Human sputum proteome in cystic fibrosis before and after three months of elexacaftor/tezacaftor/ivacaftor

Expectorated sputum was collected from adolescents and adults with cystic fibrosis carrying at least one F508del CFTR allele, before and three months after starting elexacaftor/tezacaftor/ivacaftor. Elexacaftor and tezacaftor help the misfolded CFTR chloride channel reach the cell surface, and ivacaftor increases its opening. Together they partly restore airway surface hydration and mucus clearance. Cystic fibrosis sputum is normally rich in neutrophils and their proteases.

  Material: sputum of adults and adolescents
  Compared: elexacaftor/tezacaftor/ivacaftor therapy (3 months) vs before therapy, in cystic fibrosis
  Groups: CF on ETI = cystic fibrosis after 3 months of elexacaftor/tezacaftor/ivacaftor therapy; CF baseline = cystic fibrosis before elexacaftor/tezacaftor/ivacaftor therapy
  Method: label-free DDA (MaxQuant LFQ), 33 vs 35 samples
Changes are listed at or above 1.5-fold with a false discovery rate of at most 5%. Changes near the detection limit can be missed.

Of 1481 proteins compared, 21 were higher and 11 lower in “CF on ETI” than in “CF baseline”.

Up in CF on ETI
Pulmonary surfactant-associated protein B (SFTPB): 6.3×, q=0.03; Polyunsaturated fatty acid lipoxygenase ALOX15 (ALOX15): 5.2×, q=0.01; Pulmonary surfactant-associated protein A2 (SFTPA2/SFTPA1): 5×, q=0.03; Proteoglycan 3 (PRG3): 3×, q=0.02; Mucin-16 (MUC16): 2.9×, q=0.04; Pigment epithelium-derived factor (SERPINF1): 2.7×, q=0.03; Galectin-10 (CLC): 2.6×, q=0.03; Methanethiol oxidase (SELENBP1): 2.2×, q=0.05; Complement decay-accelerating factor (CD55): 2.2×, q=0.05; Peptidyl-prolyl cis-trans isomerase FKBP1A (FKBP1A): 2×, q=0.03; Complement factor B (CFB): 1.9×, q=0.03; Lupus La protein (SSB): 1.9×, q=0.03.
Lymphocyte-specific protein 1 (LSP1): 1.7×, q=0.01; Tropomyosin alpha-3 chain (TPM3): 1.7×, q=0.01; Intercellular adhesion molecule 3 (ICAM3): 1.7×, q=0.05; Transgelin-2 (TAGLN2): 1.6×, q=0.05; Coronin-1C (CORO1C): 1.6×, q=0.01; Acidic leucine-rich nuclear phosphoprotein 32 family member A (ANP32A): 1.6×, q=0.04; Prothymosin alpha (PTMA): 1.6×, q=0.02; Lamin-B1 (LMNB1): 1.5×, q=0.01; Na(+)/H(+) exchange regulatory cofactor NHE-RF1 (NHERF1): 1.5×, q=0.01.

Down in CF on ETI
NLR family CARD domain-containing protein 4 (NLRC4): 2.3×, q=0.01; Neurobeachin-like protein 2 (NBEAL2): 2.1×, q=0.03; Sulfotransferase 1A1 (SULT1A1/SULT1A2): 2.1×, q=0.04; Alkyldihydroxyacetonephosphate synthase, peroxisomal (AGPS): 1.9×, q=0.03; Apoptotic protease-activating factor 1 (APAF1): 1.8×, q=0.04; Signal transducer and activator of transcription 5B (STAT5B): 1.8×, q=0.02; Alpha-1-antichymotrypsin (SERPINA3): 1.8×, q=0.01; N-acetylglucosamine-6-sulfatase (GNS): 1.7×, q=0.03.
Ras-related protein Rab-31 (RAB31): 1.7×, q=0.05; Torsin-1A-interacting protein 1 (TOR1AIP1): 1.7×, q=0.05; Nicastrin (NCSTN): 1.5×, q=0.05.

On therapy, surfactant proteins B and A rise, together with the eosinophil-associated proteins galectin-10 (CLC) and proteoglycan 3 and the lipoxygenase ALOX15. Proteins that fall include NLRC4 and alpha-1-antichymotrypsin. Because sputum is an expectorated mixture, part of these shifts may reflect changes in which airway regions and cell types contribute to the sample, not only changes in protein output.